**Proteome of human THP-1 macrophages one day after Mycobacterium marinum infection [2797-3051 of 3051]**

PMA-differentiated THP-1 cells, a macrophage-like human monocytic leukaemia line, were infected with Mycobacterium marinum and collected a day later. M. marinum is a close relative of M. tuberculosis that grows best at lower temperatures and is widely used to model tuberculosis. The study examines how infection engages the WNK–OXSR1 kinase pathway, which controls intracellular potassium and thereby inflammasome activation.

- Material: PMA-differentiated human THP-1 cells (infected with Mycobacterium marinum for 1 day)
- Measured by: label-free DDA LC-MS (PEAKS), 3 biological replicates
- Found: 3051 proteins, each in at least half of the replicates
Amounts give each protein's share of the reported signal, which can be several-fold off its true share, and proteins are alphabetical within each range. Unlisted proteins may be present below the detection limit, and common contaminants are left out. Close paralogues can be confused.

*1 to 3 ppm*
AAR2 (Protein AAR2 homolog); ABHD11 (sn-1-specific diacylglycerol lipase ABHD11); ACOX3 (Peroxisomal acyl-coenzyme A oxidase 3); ACSF3 (Malonate--CoA ligase ACSF3, mitochondrial); ACSL5 (Long-chain-fatty-acid--CoA ligase 5); ACSS2 (Acetyl-coenzyme A synthetase, cytoplasmic); ACTR10 (Actin-related protein 10); ADD1 (Alpha-adducin); AHCTF1 (Protein ELYS); APLP2 (Amyloid beta precursor like protein 2); ARHGAP10 (Rho GTPase-activating protein 10); ARHGAP9 (Rho GTPase-activating protein 9); ARIH2 (E3 ubiquitin-protein ligase ARIH2); ASCC3 (Activating signal cointegrator 1 complex subunit 3); ATF3 (Cyclic AMP-dependent transcription factor ATF-3); BAZ2A (Bromodomain adjacent to zinc finger domain protein 2A); BCAS2 (Pre-mRNA-splicing factor SPF27).
BCKDK (Branched-chain alpha-ketoacid dehydrogenase kinase); BORCS6 (BLOC-1-related complex subunit 6); BTAF1 (TATA-binding protein-associated factor 172); C2CD2L (Phospholipid transfer protein C2CD2L); CALCOCO1 (Calcium-binding and coiled-coil domain-containing protein 1); CASP8 (Caspase-8); CCNK (Cyclin-K); CDS2 (Phosphatidate cytidylyltransferase 2); CEBPZ (CCAAT/enhancer-binding protein zeta); CERS6 (Ceramide synthase 6); CIAO1 (Probable cytosolic iron-sulfur protein assembly protein CIAO1); CLASP2 (CLIP-associating protein 2); COIL (Coilin); COMMD2 (COMM domain-containing protein 2); COMMD9 (COMM domain-containing protein 9); COPS7B (COP9 signalosome complex subunit 7b); COX20 (Cytochrome c oxidase assembly protein COX20, mitochondrial).
CTTNBP2NL (CTTNBP2 N-terminal-like protein); CUL4B (Cullin-4B); CWC22 (Pre-mRNA-splicing factor CWC22 homolog); CWC27 (Spliceosome-associated protein CWC27 homolog); CYP51A1 (Lanosterol 14-alpha demethylase); DCTPP1 (dCTP pyrophosphatase 1); DCUN1D5 (DCN1-like protein 5); DDX27 (Probable ATP-dependent RNA helicase DDX27); DDX50 (ATP-dependent RNA helicase DDX50); DDX52 (Probable ATP-dependent RNA helicase DDX52); DENND4B (DENN domain-containing protein 4B); DHRS1 (Dehydrogenase/reductase SDR family member 1); DHRS7B (Dehydrogenase/reductase SDR family member 7B); DHTKD1 (2-oxoadipate dehydrogenase complex component E1); DHX16 (Pre-mRNA-splicing factor ATP-dependent RNA helicase DHX16); DIDO1 (Death-inducer obliterator 1); DIP2B (Disco-interacting protein 2 homolog B).
DMAC2L (ATP synthase subunit s, mitochondrial); DOHH (Deoxyhypusine hydroxylase); DOK1 (Docking protein 1); DUSP12 (Dual specificity protein phosphatase 12); EGLN1 (Egl nine homolog 1); EHD3 (EH domain-containing protein 3); ELL (RNA polymerase II elongation factor ELL); EXOC7 (Exocyst complex component 7); EXOC8 (Exocyst complex component 8); EXOSC10 (Exosome complex component 10); EXOSC5 (Exosome complex component RRP46); EXOSC7 (Exosome complex component RRP42); FMR1 (Fragile X messenger ribonucleoprotein 1); FOXK1 (Forkhead box protein K1); FRMD8 (FERM domain-containing protein 8); gap (Glyceraldehyde-3-phosphate dehydrogenase) from Mycobacterium marinum; GGT2P (Inactive glutathione hydrolase 2).
GIT1 (ARF GTPase-activating protein GIT1); GM2A (Ganglioside GM2 activator); GNAQ (Guanine nucleotide-binding protein G(q) subunit alpha); GNE (Bifunctional UDP-N-acetylglucosamine 2-epimerase/N-acetylmannosamine kinase); GOLGA5 (Golgin subfamily A member 5); GOLGB1 (Golgin subfamily B member 1); GOLM1 (Golgi membrane protein 1); GPKOW (G-patch domain and KOW motifs-containing protein); GTF2E1 (General transcription factor IIE subunit 1); HARS2 (Histidine--tRNA ligase, mitochondrial); HMGCL (Hydroxymethylglutaryl-CoA lyase, mitochondrial); HOOK3 (Protein Hook homolog 3); HTATSF1 (17S U2 SnRNP complex component HTATSF1); IKBKB (Inhibitor of nuclear factor kappa-B kinase subunit beta); IL3RA (Interleukin-3 receptor subunit alpha); IPO8 (Importin-8); IRF9 (Interferon regulatory factor 9).
LDAH (Lipid droplet-associated hydrolase); LEO1 (RNA polymerase-associated protein LEO1); LPCAT1 (Lysophosphatidylcholine acyltransferase 1); LRCH3 (DISP complex protein LRCH3); LRRC40 (Leucine-rich repeat-containing protein 40); MAP3K4 (Mitogen-activated protein kinase kinase kinase 4); MAP3K7 (Mitogen-activated protein kinase kinase kinase 7); MEAK7 (MTOR-associated protein MEAK7); MECP2 (Methyl-CpG-binding protein 2); MED23 (Mediator of RNA polymerase II transcription subunit 23); MED29 (Mediator of RNA polymerase II transcription subunit 29); METTL26 (Methyltransferase-like 26); MFAP1 (Microfibrillar-associated protein 1); MFN1 (Mitofusin-1); MKI67 (Proliferation marker protein Ki-67); MON2 (Protein MON2 homolog); MRI1 (Methylthioribose-1-phosphate isomerase).
MSH2 (DNA mismatch repair protein Msh2); MTFR1L (Mitochondrial fission regulator 1-like); MTMR12 (Myotubularin-related protein 12); MZT1 (Mitotic-spindle organizing protein 1); NADSYN1 (Glutamine-dependent NAD(+) synthetase); NCAPD2 (Condensin complex subunit 1); NCBP2 (Nuclear cap-binding protein subunit 2); NCF1B (Putative neutrophil cytosol factor 1B); NCK2 (Cytoplasmic protein NCK2); NDE1 (Nuclear distribution protein nudE homolog 1); NEK9 (Serine/threonine-protein kinase Nek9); NMD3 (60S ribosomal export protein NMD3); NOP10 (H/ACA ribonucleoprotein complex subunit 3); NT5E (5'-nucleotidase); NUP188 (Nucleoporin NUP188); OCIAD2 (OCIA domain-containing protein 2); PAF1 (RNA polymerase II-associated factor 1 homolog).
PCYT2 (Ethanolamine-phosphate cytidylyltransferase); PDLIM2 (PDZ and LIM domain protein 2); PHIP (PH-interacting protein); PI4KB (Phosphatidylinositol 4-kinase beta); PIK3R4 (Phosphoinositide 3-kinase regulatory subunit 4); PKIB (cAMP-dependent protein kinase inhibitor beta); POM121C (Nuclear envelope pore membrane protein POM 121C); PPFIA1 (Liprin-alpha-1); PPIC (Peptidyl-prolyl cis-trans isomerase C); PPOX (Protoporphyrinogen oxidase); PPP2R5E (Serine/threonine-protein phosphatase 2A 56 kDa regulatory subunit epsilon isoform); PPWD1 (Peptidylprolyl isomerase domain and WD repeat-containing protein 1); PRKAA1 (5'-AMP-activated protein kinase catalytic subunit alpha-1); PRKAB1 (5'-AMP-activated protein kinase subunit beta-1); PTPMT1 (Phosphatidylglycerophosphatase and protein-tyrosine phosphatase 1); PTPRJ (Receptor-type tyrosine-protein phosphatase eta); RAB44 (Ras-related protein Rab-44).
RASGRP2 (RAS guanyl-releasing protein 2); RASSF5 (Ras association domain-containing protein 5); RBM33 (RNA-binding protein 33); RBM47 (RNA-binding protein 47); RBMXL1 (RNA binding motif protein, X-linked-like-1); RFX5 (DNA-binding protein RFX5); RGS1 (Regulator of G-protein signaling 1); RHBDF2 (Inactive rhomboid protein 2); RIOX1 (Ribosomal oxygenase 1); RMND5A (E3 ubiquitin-protein transferase RMND5A); RNF170 (E3 ubiquitin-protein ligase RNF170); RNF20 (E3 ubiquitin-protein ligase BRE1A); RPL26 (Large ribosomal subunit protein uL24); RPRD2 (Regulation of nuclear pre-mRNA domain-containing protein 2); RUNX3 (Runt-related transcription factor 3); SCAF1 (Splicing factor, arginine/serine-rich 19); SCLY (Selenocysteine lyase).
SCRIB (Protein scribble homolog); SCYL2 (SCY1-like protein 2); SEC11C (Signal peptidase complex catalytic subunit SEC11C); SEC23A (Protein transport protein Sec23A); SEC24B (Protein transport protein Sec24B); SEH1L (Nucleoporin SEH1); SEPTIN8 (Septin-8); SHARPIN (Sharpin); SKIC3 (Superkiller complex protein 3); SLC25A4 (ADP/ATP translocase 1); SMNDC1 (Survival of motor neuron-related-splicing factor 30); SP140L (Nuclear body protein SP140-like protein); SRSF4 (Serine/arginine-rich splicing factor 4); STAM (Signal transducing adapter molecule 1); STAT5A (Signal transducer and activator of transcription 5A); STRBP (Spermatid perinuclear RNA-binding protein); STRIP1 (Striatin-interacting protein 1).
SUMF1 (Formylglycine-generating enzyme); SURF6 (Surfeit locus protein 6); SYAP1 (Synapse-associated protein 1); TAB1 (TGF-beta-activated kinase 1 and MAP3K7-binding protein 1); TACC2 (Transforming acidic coiled-coil-containing protein 2); TANK (TRAF family member-associated NF-kappa-B activator); TBC1D10B (TBC1 domain family member 10B); TBRG4 (FAST kinase domain-containing protein 4); TEX10 (Testis-expressed protein 10); TEX2 (Testis-expressed protein 2); THOC3 (THO complex subunit 3); TLE3 (Transducin-like enhancer protein 3); TMF1 (TATA element modulatory factor); TNFAIP2 (Tumor necrosis factor alpha-induced protein 2); TOR4A (Torsin-4A); TRANK1 (TPR and ankyrin repeat-containing protein 1); TRMT2A (tRNA (uracil-5-)-methyltransferase homolog A).
TRNT1 (CCA tRNA nucleotidyltransferase 1, mitochondrial); TSC22D4 (TSC22 domain family protein 4); TTI2 (TELO2-interacting protein 2); TUBA1A (Tubulin alpha-1A chain); TUT7 (Terminal uridylyltransferase 7); UBAP2 (Ubiquitin-associated protein 2); UBE2E2 (Ubiquitin-conjugating enzyme E2 E2); USP24 (Ubiquitin carboxyl-terminal hydrolase 24); USP4 (Ubiquitin carboxyl-terminal hydrolase 4); USP47 (Ubiquitin carboxyl-terminal hydrolase 47); UTP15 (U3 small nucleolar RNA-associated protein 15 homolog); VIRMA (Protein virilizer homolog); VPS11 (Vacuolar protein sorting-associated protein 11 homolog); WAC (WW domain-containing adapter protein with coiled-coil); WDR37 (WD repeat-containing protein 37); WDR70 (WD repeat-containing protein 70); WDR74 (WD repeat-containing protein 74).
XIRP1 (Xin actin-binding repeat-containing protein 1); YRDC (Threonylcarbamoyl-AMP synthase); ZC3H13 (Zinc finger CCCH domain-containing protein 13); ZC3HC1 (Zinc finger C3HC-type protein 1); ZFP91 (E3 ubiquitin-protein ligase ZFP91); ZFPL1 (Zinc finger protein-like 1); ZFYVE16 (Zinc finger FYVE domain-containing protein 16); ZNRD2 (Protein ZNRD2); ZW10 (Centromere/kinetochore protein zw10 homolog); ZZEF1 (Zinc finger ZZ-type and EF-hand domain-containing protein 1).

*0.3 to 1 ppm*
AFG2A (ATPase family gene 2 protein homolog A); AKAP1 (A-kinase anchor protein 1, mitochondrial); AP4S1 (AP-4 complex subunit sigma-1); AP5B1 (AP-5 complex subunit beta-1); ARHGAP35 (Rho GTPase-activating protein 35); ATRX (Transcriptional regulator ATRX); CARD6 (Caspase recruitment domain-containing protein 6); CDIPT (CDP-diacylglycerol--inositol 3-phosphatidyltransferase); CWF19L1 (CWF19-like protein 1); DHX36 (ATP-dependent DNA/RNA helicase DHX36); DHX38 (Pre-mRNA-splicing factor ATP-dependent RNA helicase PRP16); DOK3 (Docking protein 3); DPF2 (Zinc finger protein ubi-d4); EIF1B (Eukaryotic translation initiation factor 1b); FRY (Protein furry homolog); HDAC3 (Histone deacetylase 3).
MAD2L1BP (MAD2L1-binding protein); MARK3 (MAP/microtubule affinity-regulating kinase 3); MDN1 (Midasin); MED14 (Mediator of RNA polymerase II transcription subunit 14); MED24 (Mediator of RNA polymerase II transcription subunit 24); MROH1 (Maestro heat-like repeat-containing protein family member 1); MTMR14 (Phosphatidylinositol-3,5-bisphosphate 3-phosphatase MTMR14); NLRX1 (NLR family member X1); NOC4L (Nucleolar complex protein 4 homolog); NOTCH1 (Neurogenic locus notch homolog protein 1); OSBPL9 (Oxysterol-binding protein-related protein 9); PCCA (Propionyl-CoA carboxylase alpha chain, mitochondrial); PIEZO1 (Piezo-type mechanosensitive ion channel component 1); POGLUT1 (Protein O-glucosyltransferase 1); POLR1A (DNA-directed RNA polymerase I subunit RPA1); RAB11A (Ras-related protein Rab-11A).
RANBP3 (Ran-binding protein 3); RPAP1 (RNA polymerase II-associated protein 1); SLC12A9 (Solute carrier family 12 member 9); SPEN (Msx2-interacting protein); STX18 (Syntaxin-18); TAOK1 (Serine/threonine-protein kinase TAO1); YTHDC1 (YTH domain-containing protein 1); ZC3H12D (Probable ribonuclease ZC3H12D); ZNF512 (Zinc finger protein 512).